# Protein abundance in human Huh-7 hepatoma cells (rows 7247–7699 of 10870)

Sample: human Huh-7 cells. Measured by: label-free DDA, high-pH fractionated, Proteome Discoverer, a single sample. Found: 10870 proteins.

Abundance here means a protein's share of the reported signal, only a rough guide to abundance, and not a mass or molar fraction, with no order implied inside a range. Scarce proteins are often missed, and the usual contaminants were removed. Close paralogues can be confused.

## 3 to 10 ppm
gene	protein_name
ABCA2	ATP-binding cassette sub-family A member 2
ABCD4	Lysosomal cobalamin transporter ABCD4
ACOT2	Acyl-coenzyme A thioesterase 2, mitochondrial
ACOX2	Peroxisomal acyl-coenzyme A oxidase 2
ACSM3	Acyl-coenzyme A synthetase ACSM3, mitochondrial
ACSS1	Acetyl-coenzyme A synthetase 2-like, mitochondrial
ACTMAP	Actin maturation protease
ACTR3B	Actin-related protein 3B
AEBP2	Zinc finger protein AEBP2
AGPAT4	1-acyl-sn-glycerol-3-phosphate acyltransferase delta
AIRIM	AFG2-interacting ribosome maturation factor
AK5	Adenylate kinase isoenzyme 5
AKIRIN2	Akirin-2
AKTIP	AKT-interacting protein
ALG10	Dol-P-Glc:Glc(2)Man(9)GlcNAc(2)-PP-Dol alpha-1,2-glucosyltransferase
ALKBH2	DNA oxidative demethylase ALKBH2
AMIGO2	Amphoterin-induced protein 2
ANGEL2	Protein angel homolog 2
ANKRD10	Ankyrin repeat domain-containing protein 10
ANKRD13D	Ankyrin repeat domain-containing protein 13D
AP5B1	AP-5 complex subunit beta-1
APBA3	Amyloid-beta A4 precursor protein-binding family A member 3
APBB2	Amyloid beta precursor protein binding family B member 2
ARHGAP31	Rho GTPase-activating protein 31
ARHGAP39	Rho GTPase-activating protein 39
ARHGEF10	Rho guanine nucleotide exchange factor 10
ARK2N	Protein ARK2N
ASB1	Ankyrin repeat and SOCS box protein 1
ASB9	Ankyrin repeat and SOCS box protein 9
ASDURF	ASNSD1 upstream open reading frame protein
BAHD1	Bromo adjacent homology domain-containing 1 protein
BBS1	BBSome complex member BBS1
BNIP3L	BCL2/adenovirus E1B 19 kDa protein-interacting protein 3-like
BTBD8	BTB/POZ domain-containing protein 8
C11orf24	Uncharacterized protein C11orf24
C2CD2	C2 domain-containing protein 2
CACHD1	VWFA and cache domain-containing protein 1
CACNA2D1	Voltage-dependent calcium channel subunit alpha-2/delta-1
CARD9	Caspase recruitment domain-containing protein 9
CC2D2A	Coiled-coil and C2 domain-containing protein 2A
CCDC127	Coiled-coil domain-containing protein 127
CCDC138	Coiled-coil domain-containing protein 138
CCDC61	Centrosomal protein CCDC61
CCDC85B	Coiled-coil domain-containing protein 85B
CD58	Lymphocyte function-associated antigen 3
CD99L2	CD99 antigen-like protein 2
CDC42SE2	CDC42 small effector protein 2
CDK19	Cyclin-dependent kinase 19
CDK8	Cyclin-dependent kinase 8
CELF2	CUGBP Elav-like family member 2
CENPI	Centromere protein I
CEP152	Centrosomal protein of 152 kDa
CEP20	Centrosomal protein 20
CEP57	Centrosomal protein of 57 kDa
CERS5	Ceramide synthase 5
CETN3	Centrin-3
CILK1	Serine/threonine-protein kinase ICK
CILP	Cartilage intermediate layer protein 1
CNKSR3	Connector enhancer of kinase suppressor of ras 3
CNOT6L	CCR4-NOT transcription complex subunit 6-like
CNTROB	Centrobin
COQ10B	Coenzyme Q-binding protein COQ10 homolog B, mitochondrial
COQ4	Ubiquinone biosynthesis protein COQ4 homolog, mitochondrial
CRACD	Capping protein-inhibiting regulator of actin dynamics
CRYL1	Lambda-crystallin homolog
CSNK1G1	Casein kinase I isoform gamma-1
CTBS	Di-N-acetylchitobiase
CTDSP1	Carboxy-terminal domain RNA polymerase II polypeptide A small phosphatase 1
CTTNBP2	Cortactin-binding protein 2
CUEDC2	CUE domain-containing protein 2
CXXC5	CXXC-type zinc finger protein 5
CYFIP2	Cytoplasmic FMR1-interacting protein 2
DCT	L-dopachrome tautomerase
DDR1	Epithelial discoidin domain-containing receptor 1
DENND1B	DENN domain-containing protein 1B
DENND3	DENN domain-containing protein 3
DENND5B	DENN domain-containing protein 5B
DEPDC1B	DEP domain-containing protein 1B
DFFB	DNA fragmentation factor subunit beta
DGKH	Diacylglycerol kinase eta
DKK1	Dickkopf-related protein 1
DLG3	Disks large homolog 3
DNAAF2	Protein kintoun
DNAJC14	DnaJ homolog subfamily C member 14
DNAJC15	DnaJ homolog subfamily C member 15
DNAJC6	Auxilin
DNAL1	Dynein axonemal light chain 1
DNLZ	DNL-type zinc finger protein
DONSON	Protein downstream neighbor of Son
DPYD	Dihydropyrimidine dehydrogenase [NADP(+)]
DSG3	Desmoglein-3
DTWD2	tRNA-uridine aminocarboxypropyltransferase 2
DXO	Decapping and exoribonuclease protein
ELMO3	Engulfment and cell motility protein 3
EME1	Structure-specific endonuclease subunit EME1
ENTPD4	Ectonucleoside triphosphate diphosphohydrolase 4
EPN2	Epsin-2
ERICH1	Glutamate-rich protein 1
ERICH5	Glutamate-rich protein 5
ESRRA	Steroid hormone receptor ERR1
EVI5L	EVI5-like protein
EXT1	Exostosin-1
FAM120C	Constitutive coactivator of PPAR-gamma-like protein 2
FAM193B	Protein FAM193B
FAM76B	Protein FAM76B
FANCB	Fanconi anemia group B protein
FASTKD3	FAST kinase domain-containing protein 3, mitochondrial
FBP1	Fructose-1,6-bisphosphatase 1
FBXL19	F-box/LRR-repeat protein 19
FBXO45	F-box/SPRY domain-containing protein 1
FDX2	Ferredoxin-2, mitochondrial
FGFR1	Fibroblast growth factor receptor 1
FGFR1OP2	FGFR1 oncogene partner 2
FHL1	Four and a half LIM domains protein 1
FMNL3	Formin-like protein 3
FRS2	Fibroblast growth factor receptor substrate 2
FRY	Protein furry homolog
FSTL1	Follistatin-related protein 1
FUT11	GDP-fucose protein O-fucosyltransferase 4
FYN	Tyrosine-protein kinase Fyn
FZD8	Frizzled-8
GALC	Galactocerebrosidase
GDPGP1	GDP-D-glucose phosphorylase 1
GJC1	Gap junction gamma-1 protein
GP1BB	Platelet glycoprotein Ib beta chain
GPC1	Glypican-1
GPNMB	Transmembrane glycoprotein NMB
GPRC5B	G-protein coupled receptor family C group 5 member B
GPSM2	G-protein-signaling modulator 2
HDAC8	Histone deacetylase 8
HMBOX1	Homeobox-containing protein 1
HSPA1L	Heat shock 70 kDa protein 1-like
IFT52	Intraflagellar transport protein 52 homolog
ING3	Inhibitor of growth protein 3
IPMK	Inositol polyphosphate multikinase
IRX3	Iroquois-class homeodomain protein IRX-3
ITPKB	Inositol-trisphosphate 3-kinase B
JADE2	E3 ubiquitin-protein ligase Jade-2
JCAD	Junctional cadherin 5-associated protein
KATNAL1	Katanin p60 ATPase-containing subunit A-like 1
KBTBD6	Kelch repeat and BTB domain-containing protein 6
KCTD18	BTB/POZ domain-containing protein KCTD18
KDM8	Bifunctional peptidase and arginyl-hydroxylase JMJD5
KHK	Ketohexokinase
KIAA0753	Protein moonraker
KLC3	Kinesin light chain 3
KLF3	Krueppel-like factor 3
KLHL5	Kelch-like protein 5
KMT5B	Histone-lysine N-methyltransferase KMT5B
KXD1	KxDL motif-containing protein 1
LAMB3	Laminin subunit beta-3
LCMT2	tRNA wybutosine-synthesizing protein 4
LRATD2	Protein LRATD2
LY75	Lymphocyte antigen 75
LYSMD3	LysM and putative peptidoglycan-binding domain-containing protein 3
MAD2L2	Mitotic spindle assembly checkpoint protein MAD2B
MANEA	Glycoprotein endo-alpha-1,2-mannosidase
MAP3K11	Mitogen-activated protein kinase kinase kinase 11
MAP3K5	Mitogen-activated protein kinase kinase kinase 5
MAPDA	N6-Methyl-AMP deaminase
MARCHF3	E3 ubiquitin-protein ligase MARCHF3
MBTD1	MBT domain-containing protein 1
MED21	Mediator of RNA polymerase II transcription subunit 21
MED31	Mediator of RNA polymerase II transcription subunit 31
MEGF8	Multiple epidermal growth factor-like domains protein 8
METTL17	Ribosome assembly protein METTL17, mitochondrial
MEX3B	RNA-binding protein MEX3B
MFSD4B	Sodium-dependent glucose transporter 1
MGAM	Maltase-glucoamylase
MIEN1	Migration and invasion enhancer 1
MKRN1	E3 ubiquitin-protein ligase makorin-1
MKS1	Tectonic-like complex member MKS1
MLKL	Mixed lineage kinase domain-like protein
MLXIP	MLX-interacting protein
MORC4	MORC family CW-type zinc finger protein 4
MSANTD2	Myb/SANT-like DNA-binding domain-containing protein 2
MSL3	MSL complex subunit 3
MT-ND4	NADH-ubiquinone oxidoreductase chain 4
MTRF1	Peptide chain release factor 1, mitochondrial
MYO7B	Unconventional myosin-VIIb
NBEA	Neurobeachin
NCBP2AS2	Protein NCBP2AS2
NDUFA1	NADH dehydrogenase [ubiquinone] 1 alpha subcomplex subunit 1
NDUFAF6	NADH dehydrogenase (ubiquinone) complex I, assembly factor 6
NFKBIE	NF-kappa-B inhibitor epsilon
NKIRAS1	NF-kappa-B inhibitor-interacting Ras-like protein 1
NKIRAS2	NF-kappa-B inhibitor-interacting Ras-like protein 2
NME4	Nucleoside diphosphate kinase, mitochondrial
NPRL3	GATOR1 complex protein NPRL3
NR2F2	COUP transcription factor 2
NRIP1	Nuclear receptor-interacting protein 1
NSUN3	tRNA (cytosine(34)-C(5))-methyltransferase, mitochondrial
NUDT18	8-oxo-dGDP phosphatase NUDT18
NUDT4B	Diphosphoinositol polyphosphate phosphohydrolase NUDT4B
NUMBL	Numb-like protein
NXN	Nucleoredoxin
OGG1	N-glycosylase/DNA lyase
ORM2	Alpha-1-acid glycoprotein 2
P3H3	Prolyl 3-hydroxylase 3
PAGR1	PAXIP1-associated glutamate-rich protein 1
PARP16	Protein mono-ADP-ribosyltransferase PARP16
PARVB	Beta-parvin
PBLD	Phenazine biosynthesis-like domain-containing protein
PCDHB2	Protocadherin beta-2
PCSK9	Proprotein convertase subtilisin/kexin type 9
PDGFRB	Platelet-derived growth factor receptor beta
PDK2	[Pyruvate dehydrogenase (acetyl-transferring)] kinase isozyme 2, mitochondrial
PEX10	Peroxisome biogenesis factor 10
PGPEP1	Pyroglutamyl-peptidase 1
PIK3CD	Phosphatidylinositol 4,5-bisphosphate 3-kinase catalytic subunit delta isoform
PIK3R3	Phosphatidylinositol 3-kinase regulatory subunit gamma
PIP5K1C	Phosphatidylinositol 4-phosphate 5-kinase type-1 gamma
PLEKHG1	Pleckstrin homology domain-containing family G member 1
PLP2	Proteolipid protein 2
PLSCR3	Phospholipid scramblase 3
PLXNA3	Plexin-A3
PNPLA3	1-acylglycerol-3-phosphate O-acyltransferase PNPLA3
PPP1R11	E3 ubiquitin-protein ligase PPP1R11
PPP2R3B	Serine/threonine-protein phosphatase 2A regulatory subunit B'' subunit beta
PROC	Vitamin K-dependent protein C
PRSS23	Serine protease 23
PSRC1	Proline/serine-rich coiled-coil protein 1
RAB19	Ras-related protein Rab-19
RAB25	Ras-related protein Rab-25
RASSF1	Ras association domain-containing protein 1
RETREG2	Reticulophagy regulator 2
RILPL2	RILP-like protein 2
RIN2	Ras and Rab interactor 2
RNF146	E3 ubiquitin-protein ligase RNF146
RNF24	RING finger protein 24
RNF7	RING-box protein 2
RP9	Retinitis pigmentosa 9 protein
RPAIN	RPA-interacting protein
RTTN	Rotatin
RUNDC1	RUN domain-containing protein 1
RWDD1	RWD domain-containing protein 1
SAMD9	Sterile alpha motif domain-containing protein 9
SAP30L	Histone deacetylase complex subunit SAP30L
SATB1	DNA-binding protein SATB1
SATB2	DNA-binding protein SATB2
SCGN	Secretagogin
SH3BGRL	Adapter SH3BGRL
SIMC1	SUMO-interacting motif-containing protein 1
SKA2	Spindle and kinetochore-associated protein 2
SLC25A32	Solute carrier family 25 member 32
SLC25A40	Mitochondrial glutathione transporter SLC25A40
SLC27A1	Long-chain fatty acid transport protein 1
SLC27A6	Long-chain fatty acid transport protein 6
SLC29A3	Equilibrative nucleoside transporter 3
SLC2A4RG	SLC2A4 regulator
SLC35F6	Solute carrier family 35 member F6
SLC37A4	Glucose-6-phosphate exchanger SLC37A4
SLC46A1	Proton-coupled folate transporter
SLC6A9	Sodium- and chloride-dependent glycine transporter 1
SNRNP48	U11/U12 small nuclear ribonucleoprotein 48 kDa protein
SNTA1	Alpha-1-syntrophin
SNX13	Sorting nexin-13
SNX16	Sorting nexin-16
SNX24	Sorting nexin-24
SOX13	Transcription factor SOX-13
SPINT2	Kunitz-type protease inhibitor 2
STAP2	Signal-transducing adaptor protein 2
STARD3	StAR-related lipid transfer protein 3
STAT5A	Signal transducer and activator of transcription 5A
STEAP1	STEAP1 protein
STS	Steryl-sulfatase
SULT1C2	Sulfotransferase 1C2
TAP2	Antigen peptide transporter 2
TATDN2	3'-5' RNA nuclease TATDN2
TBC1D9	TBC1 domain family member 9
TCEAL1	Transcription elongation factor A protein-like 1
TCEANC2	Transcription elongation factor A N-terminal and central domain-containing protein 2
TDG	G/T mismatch-specific thymine DNA glycosylase
TEAD1	Transcriptional enhancer factor TEF-1
TECPR1	Tectonin beta-propeller repeat-containing protein 1
TENT2	Poly(A) RNA polymerase GLD2
TICRR	Treslin
TLX3	T-cell leukemia homeobox protein 3
TMEM167B	Protein kish-B
TMEM62	Transmembrane protein 62
TNFAIP8L1	Tumor necrosis factor alpha-induced protein 8-like protein 1
TNK2	Activated CDC42 kinase 1
TPCN1	Two pore channel protein 1
TPD52L1	Tumor protein D53
TROAP	Tastin
TSR2	Pre-rRNA-processing protein TSR2 homolog
TSR3	18S rRNA aminocarboxypropyltransferase
TTC39A	Tetratricopeptide repeat protein 39A
TULP4	Tubby-related protein 4
TXNL4B	Thioredoxin-like protein 4B
TYW1	S-adenosyl-L-methionine-dependent tRNA 4-demethylwyosine synthase TYW1
UBE2E2	Ubiquitin-conjugating enzyme E2 E2
UBE2F	NEDD8-conjugating enzyme UBE2F
UBL3	Ubiquitin-like protein 3
UBXN2A	UBX domain-containing protein 2A
UNC93B1	Protein unc-93 homolog B1
UQCC3	Ubiquinol-cytochrome-c reductase complex assembly factor 3
USP20	Ubiquitin carboxyl-terminal hydrolase 20
WDR83	WD repeat domain-containing protein 83
WHAMM	WASP homolog-associated protein with actin, membranes and microtubules
ZBED1	E3 SUMO-protein ligase ZBED1
ZBTB17	Zinc finger and BTB domain-containing protein 17
ZBTB20	Zinc finger and BTB domain-containing protein 20
ZBTB7A	Zinc finger and BTB domain-containing protein 7A
ZBTB7B	Zinc finger and BTB domain-containing protein 7B
ZC3H3	Zinc finger CCCH domain-containing protein 3
ZEB1	Zinc finger E-box-binding homeobox 1
ZNF136	Zinc finger protein 136
ZNF277	Zinc finger protein 277
ZNF358	Zinc finger protein 358
ZNF511	Zinc finger protein 511
ZNF581	Zinc finger protein 581
ZNF600	Zinc finger protein 600
ZNF616	Zinc finger protein 616
ZNF689	Zinc finger protein 689
ZNF845	Zinc finger protein 845
ZSCAN21	Zinc finger and SCAN domain-containing protein 21

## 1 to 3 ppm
gene	name
ACVR2A	Activin receptor type-2A
ADAM22	Disintegrin and metalloproteinase domain-containing protein 22
ALG8	Dolichyl pyrophosphate Glc1Man9GlcNAc2 alpha-1,3-glucosyltransferase
ANKRD39	Ankyrin repeat domain-containing protein 39
APOD	Apolipoprotein D
ARHGAP10	Rho GTPase-activating protein 10
ASB3	Ankyrin repeat and SOCS box protein 3
ATG4D	Cysteine protease ATG4D
ATP9B	Probable phospholipid-transporting ATPase IIB
ATXN1	Ataxin-1
BLOC1S4	Biogenesis of lysosome-related organelles complex 1 subunit 4
BNIP3	BCL2/adenovirus E1B 19 kDa protein-interacting protein 3
C2CD3	C2 domain-containing protein 3
C4BPA	C4b-binding protein alpha chain
CA8	Carbonic anhydrase-related protein
CAPRIN2	Caprin-2
CCDC28A	Coiled-coil domain-containing protein 28A
CDK18	Cyclin-dependent kinase 18
CDKN3	Cyclin-dependent kinase inhibitor 3
CENPT	Centromere protein T
CFAP410	Cilia- and flagella-associated protein 410
CHSY3	Chondroitin sulfate synthase 3
COMMD7	COMM domain-containing protein 7
COP1	E3 ubiquitin-protein ligase COP1
CSNK1G2	Casein kinase I isoform gamma-2
CTSF	Cathepsin F
CWC15	Spliceosome-associated protein CWC15 homolog
CYHR1	Cysteine and histidine-rich protein 1
DACT2	Dapper homolog 2
DCAF4L2	DDB1- and CUL4-associated factor 4-like protein 2
DMTN	Dematin
DSTYK	Dual serine/threonine and tyrosine protein kinase
ERG28	Ergosterol biosynthetic protein 28 homolog
EYA4	Protein phosphatase EYA4
FAAP20	Fanconi anemia core complex-associated protein 20
FAM171B	Protein FAM171B
FBF1	Fas-binding factor 1
FBXL20	F-box/LRR-repeat protein 20
GATAD1	GATA zinc finger domain-containing protein 1
GMPR	GMP reductase 1
GNAO1	Guanine nucleotide-binding protein G(o) subunit alpha
GRAMD2B	GRAM domain-containing protein 2B
HPGD	15-hydroxyprostaglandin dehydrogenase [NAD(+)]
IFIT1	Antiviral innate immune response effector IFIT1
IFT25	Intraflagellar transport protein 25 homolog
IQCB1	IQ calmodulin-binding motif-containing protein 1
JOSD1	Josephin-1
KIAA1958	Uncharacterized protein KIAA1958
KRTCAP3	Keratinocyte-associated protein 3
LDLRAP1	Low density lipoprotein receptor adapter protein 1
LOXL3	Lysyl oxidase homolog 3
LPCAT4	Lysophospholipid acyltransferase LPCAT4
LRIG2	Leucine-rich repeats and immunoglobulin-like domains protein 2
LYRM2	LYR motif-containing protein 2
MAP3K1	Mitogen-activated protein kinase kinase kinase 1
MAPK12	Mitogen-activated protein kinase 12
MARCHF6	E3 ubiquitin-protein ligase MARCHF6
MED22	Mediator of RNA polymerase II transcription subunit 22
MEGF9	Multiple epidermal growth factor-like domains protein 9
MINDY4	Probable ubiquitin carboxyl-terminal hydrolase MINDY-4
MLLT10	Protein AF-10
MOCOS	Molybdenum cofactor sulfurase
MTF1	Metal regulatory transcription factor 1
MUC5B	Mucin-5B
MYEF2	Myelin expression factor 2
NAA40	N-alpha-acetyltransferase 40
NECTIN4	Nectin-4
NHS	Actin remodeling regulator NHS
NSMCE1	Non-structural maintenance of chromosomes element 1 homolog
PCDH10	Protocadherin-10
PCYOX1L	Prenylcysteine oxidase 1-like
PDE4D	3',5'-cyclic-AMP phosphodiesterase 4D
PDSS1	All trans-polyprenyl-diphosphate synthase PDSS1
PDX1	Pancreas/duodenum homeobox protein 1
PDZD2	PDZ domain-containing protein 2
PGM5	Phosphoglucomutase-like protein 5
PIP4P2	Type 2 phosphatidylinositol 4,5-bisphosphate 4-phosphatase
PLCB4	1-phosphatidylinositol 4,5-bisphosphate phosphodiesterase beta-4
PLCE1	1-phosphatidylinositol 4,5-bisphosphate phosphodiesterase epsilon-1
PLEK2	Pleckstrin-2
PLPP6	Polyisoprenoid diphosphate/phosphate phosphohydrolase PLPP6
POTEI	POTE ankyrin domain family member I
PTEN	Phosphatidylinositol 3,4,5-trisphosphate 3-phosphatase and dual-specificity protein phosphatase PTEN
RASSF4	Ras association domain-containing protein 4
RBL2	Retinoblastoma-like protein 2
RBP2	Retinol-binding protein 2
RCAN1	Calcipressin-1
RCAN3	Calcipressin-3
RESF1	Retroelement silencing factor 1
RFX3	Transcription factor RFX3
RGL2	Ral guanine nucleotide dissociation stimulator-like 2
RIPK3	Receptor-interacting serine/threonine-protein kinase 3
S100A1	Protein S100-A1
S100A2	Protein S100-A2
SDHD	Succinate dehydrogenase [ubiquinone] cytochrome b small subunit, mitochondrial
SENP2	Sentrin-specific protease 2
SHFL	Shiftless antiviral inhibitor of ribosomal frameshifting protein
SKA1	SKA complex subunit 1
SLC11A2	Natural resistance-associated macrophage protein 2
SLC15A4	Solute carrier family 15 member 4
SLC25A51	Mitochondrial nicotinamide adenine dinucleotide transporter SLC25A51
SLC6A15	Sodium-dependent neutral amino acid transporter B(0)AT2
SNRK	SNF-related serine/threonine-protein kinase
SOX6	Transcription factor SOX-6
SPATA13	Spermatogenesis-associated protein 13
SPIDR	DNA repair-scaffolding protein
SPON1	Spondin-1
SRD5A3	Polyprenal reductase
SSX2IP	Afadin- and alpha-actinin-binding protein
STEAP4	Metalloreductase STEAP4
STX2	Syntaxin-2
TAF12	Transcription initiation factor TFIID subunit 12
TMLHE	Trimethyllysine dioxygenase, mitochondrial
TMPRSS2	Transmembrane protease serine 2
TPGS1	Tubulin polyglutamylase complex subunit 1
TRAK1	Trafficking kinesin-binding protein 1
TRPM4	Transient receptor potential cation channel subfamily M member 4
TSPAN15	Tetraspanin-15
UPRT	Uracil phosphoribosyltransferase homolog
USP18	Ubl carboxyl-terminal hydrolase 18
UVSSA	UV-stimulated scaffold protein A
VCPKMT	Protein N-lysine methyltransferase METTL21D
WDSUB1	WD repeat, SAM and U-box domain-containing protein 1
WRAP73	WD repeat-containing protein WRAP73
XYLT2	Xylosyltransferase 2
YIF1A	Protein YIF1A
ZC3H11B	Zinc finger CCCH domain-containing protein 11B
ZCCHC10	Zinc finger CCHC domain-containing protein 10
ZFP30	Zinc finger protein 30 homolog
ZNF131	Zinc finger protein 131
ZNF3	Zinc finger protein 3
ZNF408	Zinc finger protein 408
ZNF623	Zinc finger protein 623
ZNF703	Zinc finger protein 703
ZNF724	Zinc finger protein 724
ZNF865	Zinc finger protein 865